Mus musculus Multidrug resistance-associated protein 1 (Abcc1)

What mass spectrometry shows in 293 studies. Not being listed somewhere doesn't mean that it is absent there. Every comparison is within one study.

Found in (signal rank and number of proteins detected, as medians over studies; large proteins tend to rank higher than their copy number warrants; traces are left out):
- GT1-7 cells | rank 250 of 3700 (1 study)
- N9 microglia | rank 490 of 6300 (1 study)
- cortical astrocytes | rank 580 of 6500 (1 study)
- lung fibroblasts | rank 660 of 7100 (1 study)
- LLC cells | rank 590 of 5500 (1 study)
- fetal liver HSPCs | rank 620 of 3800 (1 study)
- preosteoclasts | rank 930 of 5600 (1 study)
- ML-1 cells | rank 1200 of 7000 (1 study)
- KPK cells | rank 900 of 3700 (1 study)
- KP-1 cells | rank 920 of 3600 (1 study)
- liver sinusoidal endothelial cells | rank 1300 of 6500 (1 study)
- NSC-34 cells | rank 1400 of 6300 (1 study)
- osteoclasts | rank 1100 of 3400 (1 study)
- pericytes | rank 1300 of 5000 (1 study)
- fibroblasts | rank 1600 of 6400 (2 studies, 1300 to 1900)
- cardiomyocytes | rank 1500 of 5800 (2 studies, 1300 to 1800)
- gonadal white adipocytes | rank 1800 of 7600 (1 study)
- bone marrow-derived macrophages | rank 1600 of 5600 (10 studies, middle half 1200 to 2000)
- Th2 cells | rank 1900 of 7200 (2 studies, 1800 to 1900)
- colon epithelium (Mus musculus with Citrobacter rodentium) | rank 1800 of 6300 (1 study)
- B16-F10 cells | rank 1900 of 7400 (1 study)
- C2C12 cells | rank 1800 of 6100 (2 studies, 1300 to 2200)
- Th17 cells | rank 1800 of 6000 (1 study)
- thoracic aorta | rank 2100 of 7900 (1 study)
- gastric epithelial cells | rank 1600 of 4400 (1 study)
- MEF cells | rank 1700 of 5100 (1 study)
- E0771 cells | rank 1900 of 6000 (1 study)
- Y1 cells | rank 1400 of 3400 (1 study)
- primary myoblasts | rank 1600 of 4100 (1 study)
- mini-oocytes | rank 1900 of 6000 (1 study)
- MH22a cells | rank 2000 of 6300 (1 study)
- skin fibroblasts | rank 1800 of 5400 (1 study)
- diaphragm | rank 1900 of 6100 (1 study)
- IMG microglial cells | rank 2200 of 7700 (2 studies, 2100 to 2300)
- podocytes | rank 1900 of 5500 (2 studies, 1400 to 2300)
- spinal cord macrophages | rank 2400 of 8400 (1 study)
- alveolar macrophages | rank 1700 of 4000 (1 study)
- activated CD4+ T cells | rank 1800 of 4600 (2 studies, 1600 to 2000)
- tenocytes | rank 2100 of 6200 (1 study)
- heart left ventricle | rank 1900 of 5000 (3 studies, 1700 to 2900)
- glomeruli | rank 2700 of 9700 (1 study)
- embryonic fibroblasts | rank 2300 of 6700 (15 studies, middle half 1900 to 2700)
- intestinal epithelial cells | rank 2400 of 7300 (1 study)
- mIMCD-3 cells | rank 2000 of 5100 (2 studies, 1800 to 2200)
- colon epithelial cells | rank 2200 of 5800 (4 studies, 2000 to 2700)
- sperm | rank 1900 of 4200 (1 study)
- Pfa1 embryonic fibroblasts | rank 1300 of 1900 (1 study)
- glomerulus | rank 1900 of 4100 (2 studies, 1500 to 2200)
- MIN6 cells | rank 2800 of 8300 (1 study)
- full-grown oocytes | rank 1900 of 3800 (2 studies, 1800 to 2000)
- MII oocytes | rank 2200 of 5200 (2 studies, 1900 to 2600)
- B cells | rank 2700 of 7500 (1 study)
- T-cell blasts | rank 2000 of 4100 (1 study)
- Ba/F3 cells | rank 2300 of 5300 (2 studies, 1500 to 3100)
- nucleus pulposus | rank 2100 of 4300 (1 study)
- late 2-cell embryo | rank 2300 of 5200 (2 studies, 1700 to 2800)
- muscle stem cells | rank 2700 of 6900 (1 study)
- colon | rank 2900 of 8200 (4 studies, 570 to 4400)
- J774A.1 cells | rank 2500 of 5900 (1 study)
- NIH-3T3 cells | rank 2500 of 5700 (5 studies, 1500 to 3200)
- oocytes | rank 2000 of 3600 (4 studies, 100 to 2300)
- bone marrow-derived dendritic cells | rank 1700 of 2600 (1 study)
- late 1-cell embryo | rank 2400 of 5200 (2 studies, 1900 to 2900)
- cytotoxic T cells | rank 2700 of 6700 (4 studies, 2500 to 2900)
- immortalized macrophages | rank 2400 of 4900 (1 study)
- alveolar type 2 cells | rank 2100 of 3700 (1 study)
- superior mesenteric artery | rank 1700 of 2400 (1 study)
- corpus callosum | rank 2300 of 4500 (1 study)
- MPC3 cells | rank 1700 of 2500 (1 study)
- aorta | rank 2300 of 4600 (2 studies, 2100 to 2500)
- subcutaneous white adipose tissue | rank 2700 of 6100 (3 studies, 2600 to 3600)
- cancer-associated fibroblasts | rank 2600 of 5500 (1 study)
- B16 cells | rank 2700 of 5600 (1 study)
- dorsal root ganglion | rank 3100 of 7600 (2 studies, 2900 to 3400)
- CLU177 cells | rank 2300 of 4100 (1 study)
- kidney | rank 2700 of 5700 (15 studies, middle half 2200 to 3600)
- round spermatids | rank 2600 of 5200 (1 study)
- Paneth cells (Mus musculus with Salmonella enterica) | rank 2500 of 4600 (1 study)
- RAW264.7 cells | rank 2600 of 5300 (3 studies, 2600 to 3000)
- kidney glomerulus | rank 3400 of 8800 (1 study)
- microglia | rank 2700 of 5300 (4 studies, 1600 to 4900)
- Hoxb8-derived macrophages | rank 2700 of 5100 (2 studies, 2500 to 2900)
- Paneth cells | rank 2600 of 4600 (1 study)
- brain endothelial cells | rank 2600 of 4900 (4 studies, 2000 to 3600)
- heart | rank 2700 of 5100 (10 studies, middle half 2200 to 3300)
- blood progenitor cells | rank 3500 of 8300 (1 study)
- bEnd.3 cells | rank 2800 of 5300 (2 studies, 2500 to 3000)
- CD4+ T cells | rank 3300 of 7400 (3 studies, 2800 to 3700)
- BMA3.1A7 cells | rank 2900 of 5500 (1 study)
- neural retina | rank 3100 of 6200 (2 studies, 2900 to 3300)
- adipose tissue | rank 3100 of 6500 (1 study)
- lymph node T cells | rank 3300 of 7000 (1 study)
- mast cells | rank 3200 of 6600 (1 study)
- cultured microglia | rank 3300 of 7000 (1 study)
- testis | rank 3500 of 7800 (4 studies, 1400 to 6800)
- pancreatic cancer cells | rank 3300 of 7100 (1 study)
- soleus muscle | rank 2800 of 5000 (3 studies, 2600 to 3200)
- striatum | rank 3800 of 8800 (1 study)
- pancreatic islets | rank 3700 of 8400 (3 studies, 3400 to 3900)
- pancreas | rank 3600 of 7900 (1 study)
- paw skin | rank 3400 of 6900 (2 studies)
- embryonic stem cells | rank 3300 of 6600 (8 studies, middle half 2500 to 4000)
- gastrocnemius muscle | rank 2700 of 4300 (2 studies, 2100 to 3300)
- NCU10K cells | rank 2400 of 3600 (1 study)
- hepatoma cells | rank 3800 of 8600 (1 study)
- forebrain | rank 3600 of 7600 (1 study)
- epididymal white adipose tissue | rank 3100 of 5500 (4 studies, 2300 to 3500)
- retina | rank 3600 of 7300 (3 studies, 2900 to 4500)
- left ventricle | rank 3000 of 5000 (2 studies, 2700 to 3300)
- spleen | rank 3800 of 8100 (7 studies, 1400 to 5500)
- lung tumor | rank 3200 of 5500 (1 study)
- LM3 cells | rank 3200 of 5800 (1 study)
- calvarial osteoblasts | rank 3000 of 4800 (1 study)
- gonadal adipose tissue | rank 3400 of 6400 (1 study)
- Pfa1 cells | rank 2700 of 4100 (1 study)
- γδT17 cells | rank 3400 of 6100 (1 study)
- peritoneal mast cells | rank 3000 of 4700 (1 study)
- AML12 cells | rank 3300 of 5800 (2 studies, 2500 to 4100)
- activated splenocytes | rank 3100 of 5000 (1 study)
- activated B cells | rank 3900 of 7800 (2 studies, 3800 to 3900)
- BV-2 cells | rank 3500 of 6200 (3 studies, 1900 to 4100)
- right ventricle | rank 3100 of 4900 (2 studies, 2700 to 3500)
- subcutaneous adipose tissue | rank 4200 of 8700 (1 study)
- CD8+ T cells | rank 3700 of 7000 (8 studies, middle half 2700 to 4200)
- brown adipose tissue | rank 3100 of 4700 (7 studies, 1100 to 4200)
- liver-recruited macrophages | rank 3100 of 4600 (1 study)
- peritoneal exudate cells | rank 3200 of 4700 (1 study)
- visceral adipose tissue | rank 4300 of 8700 (1 study)
- immortalized bone marrow-derived macrophages | rank 3500 of 5700 (2 studies, 3300 to 3600)
- Neuro-2a cells | rank 3900 of 7200 (2 studies)
- MutuDC cells | rank 3700 of 6400 (1 study)
- T cells | rank 4000 of 7400 (1 study)
- brain | rank 4100 of 7500 (7 studies, 1900 to 5300)
- proximal colon | rank 3600 of 5900 (1 study)
- hematopoietic progenitor cells | rank 3900 of 6600 (1 study)
- distal colon | rank 3700 of 6000 (1 study)
- liver | rank 4500 of 8900 (3 studies, 2100 to 6100)
- stomach | rank 4300 of 7700 (3 studies, 3400 to 4600)
- primary neurons | rank 4700 of 9200 (1 study)
- lung | rank 4100 of 6800 (10 studies, middle half 3500 to 4200)
- small intestine | rank 4100 of 6900 (1 study)
- hippocampus | rank 4200 of 6700 (3 studies, 3600 to 4700)
- small cell lung cancer cells | rank 3800 of 5700 (1 study)
- ovary | rank 4200 of 6900 (2 studies, 4000 to 4400)
- lung adenocarcinoma cells | rank 3800 of 5500 (1 study)
- head | rank 4000 of 5800 (1 study)
- thalamus | rank 5000 of 8800 (1 study)
- large intestine | rank 4700 of 7300 (1 study)
- kidney tubules | rank 4500 of 6600 (1 study)
- bone marrow inflammatory monocytes | rank 4600 of 6700 (1 study)
- hippocampal neurons | rank 5200 of 8000 (1 study)
- cerebral cortex | rank 5500 of 8600 (1 study)
- cortical neurons | rank 5900 of 8600 (1 study)

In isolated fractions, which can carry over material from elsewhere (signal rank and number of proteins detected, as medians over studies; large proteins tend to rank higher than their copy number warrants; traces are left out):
- embryonic stem cells, cell surface | rank 26 of 1000 (1 study)
- M1 myeloid leukemia cells, cell surface | rank 36 of 800 (1 study)
- dermal microvascular endothelial cells, extracellular vesicles | rank 82 of 3300 (1 study)
- embryonic fibroblasts, cell surface | rank 94 of 570 (1 study)
- E0771 LM2 cells, plasma membrane | rank 230 of 3300 (1 study)
- 4T1 cells, microvesicles | rank 90 of 460 (1 study)
- bone marrow-derived macrophages, phagosomes | rank 280 of 2100 (1 study)
- MH-S cells, extracellular vesicles | rank 500 of 4300 (1 study)
- embryonic fibroblasts, membranes | rank 520 of 3700 (1 study)
- spleen, integral membranes | rank 420 of 2200 (1 study)
- T-cell blasts, exosomes | rank 520 of 3100 (1 study)
- splenic dendritic cells, plasma membrane | rank 360 of 1400 (1 study)
- RAW264.7 cells, phagosomes | rank 570 of 2800 (1 study)
- urinary bladder, integral membranes | rank 550 of 1800 (1 study)
- GT1-7 cells, mitochondria | rank 810 of 3400 (1 study)
- heart, membranes | rank 890 of 3800 (2 studies, 690 to 1100)
- small intestinal epithelial cells, membranes | rank 1300 of 6400 (1 study)
- T-cell blasts, T-cell immunological synaptosomes | rank 960 of 3300 (1 study)
- bone marrow, membranes | rank 1800 of 8500 (1 study)
- mesothelial cells, membranes | rank 1600 of 6000 (1 study)

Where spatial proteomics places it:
- plasma membrane | E14TG2a cells

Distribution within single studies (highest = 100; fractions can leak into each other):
- 8-cell embryo 100, 4-cell embryo 96, MII oocytes 92, late 2-cell embryo 89, down to blastocyst 49
- cultured microglia 100, BV-2 cells 61, microglia 10
- kidney 100, brain 51, liver 42
- paw skin 100, sciatic nerve 55, dorsal root ganglion 38, dorsal spinal cord 36
- fractions of 4T1 cells: 2800 g pellet 100, large extracellular vesicles 78, blebbisomes 69, motile vesicles 54, down to small extracellular vesicles 30

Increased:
- primary B cells from mouse lymph nodes, activated in culture; LPS + IL-4 stimulation vs naive: quantified only in LPS + IL-4 (n=3)
- primary B cells from mouse lymph nodes; activated vs naive: 6.5x (n=3)
- CD19+ B cells sorted from lymph nodes of adult C57BL/6 mice; LPS and IL-4 (24 h) vs naive: 2.8x (n=3)
- B cells purified from lymph nodes of adult C57BL/6 mice; anti-CD40 (40 h) vs naive: 3.1x (n=3)
- B cells purified from lymph nodes of adult C57BL/6 mice; anti-CD40 + IL-4 (40 h) vs naive: 5.3x (n=3)
- B cells purified from lymph nodes of adult C57BL/6 mice; anti-IgM (40 h) vs naive: 2.9x (n=3)
- B cells purified from lymph nodes of adult C57BL/6 mice; anti-IgM + anti-CD40 (40 h) vs naive: 4.5x (n=3); this study has 2 more such comparisons
- cytoplasmic fraction of bone marrow cells from INR leukemic mice co-cultured with bone marrow endothelial cells; Compound 27 Elovl1 inhibitor (5 days) vs vehicle: 1.8x (n=3)
- C2C12 mouse myoblast cell lysates; Igf2 GGCT motif deletion vs wild type: 1.8x
- C2C12 mouse myotubes; sorafenib vs DMSO: 2x (n=3)
- primary CD4+ T cells from mice transduced with an empty vector; CD3/CD28 activation for 24 h vs non-stimulated, empty vector: 1.8x (n=4)
- primary CD4+ T cells from mice transduced with an empty vector; CD3/CD28 activation for 48 h vs non-stimulated, empty vector: 2.3x (n=4)
- CD8+ T cells from wild-type mice; CD3/CD28 stimulation for 48 h vs not stimulated, Foxk1 knockout: 2.3x (n=4)
- mouse embryonic fibroblasts and early iPSC colonies during reprogramming with Yamanaka factors; CYLD-deficient vs wild-type, day 3 of reprogramming: 1.7x (n=3)
- mouse embryonic stem cells (E14TG2a) differentiated towards epiblast-like cells; 72 h of epiblast-like cell induction vs untreated: 2.8x (n=4)
- hearts of mice; Rbm20-R636Q homozygous (DCM) vs wild type, both given PBS: 1.5x (n=4)
- immortalized adult-derived mouse microglial (IMG) cells; LPS (24 h) vs untreated, in wild type cells: 1.6x (n=3)
- immortalized adult-derived mouse microglial (IMG) cells; LPS (24 h) vs untreated, in Kdm5b knockout cells: 1.5x (n=3)
- kidney of C57BL/6J mice; 4 weeks vs 1 week of age: 1.8x (n=10)
- liver of mice; CDAHFD vs regular chow: 1.8x (n=6)
- liver of male C57BL/6 mice; NPLC0393 vs no NPLC0393, both with CCl4: 2.9x (n=3)
- liver of C57BL/6J mice; 4 weeks vs 1 week of age: 4x (n=10)
- cytoplasmic fraction of livers from 3-month-old C57BL/6 mice; hepatocyte-specific Atg7 knockout vs control: 3.5x
- cultured primary mouse mast cells; IgE, IL-4 and IL-33 vs untreated: 1.6x (n=4)
- matrix vesicles isolated from extracellular matrix of MC3T3-E1 mouse osteoblast cultures; day 21 vs day 7 of osteogenic differentiation: 1.9x (n=3)
- MutuDC dendritic cell line from mouse; CpG vs mock: 1.5x (n=3)
- in vitro polarised CD4+ T cells from spleen and lymph nodes of mice; pathogenic Th2 (TSLP + anti-GITR) vs classical Th2 polarisation, in HDAC1 knockout cells: 1.4x (n=4)

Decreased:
- primary B cells from mouse lymph nodes; MYCi361 vs untreated, both activated: 4.2x (n=3)
- blastocysts from C57BL/6J female x PWK/PhJ male mice, cultured in vitro from 8-cell embryos vs full-grown oocytes of C57BL/6J female mice; blastocyst vs full-grown oocyte: quantified only in Full-grown oocyte (n=2)
- EpCAM+ colonic epithelial cells sorted from distal colon of C57BL/6 mice; wild-type C. rodentium-attached cells (6 dpi) vs uninfected: 1.5x (n=3)
- mouse embryonic stem cell-derived gastruloids; 120 h vs 0 h: 1.7x (n=3)
- immortalized mouse macrophages with CRISPR MARCKS knockout; LPS (6 h) vs untreated, in MARCKS knockout cells: 1.8x (n=3)
- intestinal epithelial cells isolated from the colon of mice; wild-type Citrobacter rodentium infection vs uninfected: 1.3x (n=2)
- mini-gut organoids grown from mouse Lgr5+ intestinal stem cells in Matrigel; differentiated enterocyte-like state (Wnt inhibition with IWP-2) vs crypt-like state (Wnt stimulation with CHIR99021): 2.2x (n=3)
- mini-gut organoids grown in Matrigel from mouse Lgr5+ intestinal stem cells; differentiated (Wnt inhibition, IWP-2) vs crypt-like (Wnt stimulation, CHIR99021): 2.2x (n=3)
- liver of male C57BL/6 mice; CCl4 vs olive oil control: 1.6x (n=3)
- cytoplasmic fraction of livers from 3-month-old C57BL/6 mice; p62 S351A knock-in vs p62 wild type, both with hepatocyte Atg7 knockout: 4.7x
- cytoplasmic fraction of livers from 3-month-old C57BL/6 mice; p62 T352A knock-in vs p62 wild type, both with hepatocyte Atg7 knockout: 2.8x
- allograft tumors of mouse melanoma cells grown in C57BL/6 mice; Ndufs4 knockout vs non-targeting control: 1.5x (n=4)
- purified monocytic myeloid-derived suppressor cells differentiated ex vivo from bone marrow of C57BL/6 mice vs ex vivo differentiated bone marrow-derived myeloid cells of C57BL/6 mice cultured in B16F0-MCSF conditioned medium; monocytic MDSC vs TAM: 4.2x (n=3)
- mouse oocytes and preimplantation embryos; morula vs 8-cell embryo: 1.5x (n=3)
- sorted male germ cells from mouse testis; zygotene vs leptotene spermatocytes: 1.6x (n=3)
- sorted male germ cells from mouse testis; early pachytene vs zygotene spermatocytes: 1.6x (n=3)

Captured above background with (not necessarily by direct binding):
- acyl-biotin exchange pull-downs from immortalized mouse bone marrow-derived macrophages; hydroxylamine-treated vs no-hydroxylamine control, untreated cells: 2.9x (n=3)

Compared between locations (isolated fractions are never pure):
- extracellular vesicles from mouse 4T1 breast cancer cells; MoVes vs small EVs: 2x higher (n=3)
- extracellular vesicles from mouse 4T1 breast cancer cells; MoVes vs large EVs: 1.7x lower (n=3)
- Mus musculus; cTECs vs mTECs: 1.6x lower (n=3)
- Mus musculus; kidney vs brain: 1.9x higher (n=2)
- Mus musculus; lung vs kidney: 1.6x lower (n=3)
- Mus musculus T-cell blasts; TIS vs parental cell lysate: 5.2x higher (n=3)
- Mus musculus T-cell blasts; exosomes vs parental cell lysate: 16x higher (n=3)
- Mus musculus T-cell blasts; TIS vs parental cell lysate: 15x higher (n=3)
- Mus musculus T-cell blasts; exosomes vs parental cell lysate: 15x higher (n=3)

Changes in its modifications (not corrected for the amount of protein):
- S289 phosphorylation (O35379): mouse 3T3-L1 adipocytes differentiated in culture; chronic insulin vs untreated, both insulin-stimulated: 2.5x lower (n=4)
- S290 phosphorylation (O35379): mouse 3T3-L1 adipocytes differentiated in culture; dexamethasone vs untreated, both insulin-stimulated: 1.9x lower (n=4)
- S290 phosphorylation (O35379): mouse 3T3-L1 adipocytes differentiated in culture; dexamethasone vs untreated, both unstimulated: 2.1x lower (n=4)
- S290 phosphorylation (O35379): mouse Ba/F3 pro-B cells expressing JAK2 V617F; MEK inhibitor vs DMSO: 1.9x lower (n=4)
- S878 phosphorylation (O35379): mouse NMuMG mammary epithelial cells stably expressing the indicated construct; full-length Fgfr2 overexpression vs GFP: 1.8x higher (n=4)
- S884 phosphorylation (O35379): mouse Ba/F3 pro-B cells expressing JAK2 V617F; Ybx1 shRNA knockdown vs non-targeting shRNA: 1.6x lower (n=4)
- S884 phosphorylation (O35379): quiescent primary lung fibroblasts from mice, grown to confluence in culture; 32 °C vs 37 °C, both in 350 mOsm/l medium: 1.4x lower (n=2)
- S912 phosphorylation (O35379): mouse Ba/F3 pro-B cells expressing JAK2 V617F; MEK inhibitor vs DMSO: quantified only in MEK inhibitor (n=4)
- S915 phosphorylation (O35379): mouse Ba/F3 pro-B cells expressing JAK2 V617F; Ybx1 shRNA knockdown vs non-targeting shRNA: 2.6x lower (n=4)
- S916 phosphorylation (O35379): mouse Ba/F3 pro-B cells expressing JAK2 V617F; Ybx1 shRNA knockdown vs non-targeting shRNA: 3x lower (n=4)
- S918 phosphorylation (O35379): mouse NMuMG mammary epithelial cells stably expressing the indicated construct; Fgfr2 lacking exon 18 fused to Bicc1 vs full-length Fgfr2 fused to Bicc1: 3.2x lower (n=3)
- S926 phosphorylation (O35379): mouse Ba/F3 pro-B cells expressing JAK2; EPO vs untreated, wild-type JAK2: 5.4x higher (n=4)
- S927 phosphorylation (O35379): mouse 3T3-L1 adipocytes differentiated in culture; insulin (100 nM, 10 min) vs no insulin, in control cells: 2.2x lower (n=6)
- S927 phosphorylation (O35379): mouse NMuMG mammary epithelial cells stably expressing the indicated construct; full-length Fgfr2 overexpression vs GFP: 2.7x lower (n=4)